Oryza sativa ADH2 – Alcohol dehydrogenase 2 [Q0ITW7]

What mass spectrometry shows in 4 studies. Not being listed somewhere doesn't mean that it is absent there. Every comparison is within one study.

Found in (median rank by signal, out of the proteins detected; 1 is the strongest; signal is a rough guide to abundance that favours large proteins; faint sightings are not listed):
- seed  #240 of 6000 (1 study)
- cultured cells  #630 of 1900 (1 study)
- seedling  #1100 of 4200 (1 study)
- shoot  #2700 of 4300 (1 study)
- shoot (Oryza sativa with Rhizoctonia solani)  #2800 of 4300 (1 study)

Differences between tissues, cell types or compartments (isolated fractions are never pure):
- seed vs leaf, in Oryza sativa: 1.8-fold higher (n=3)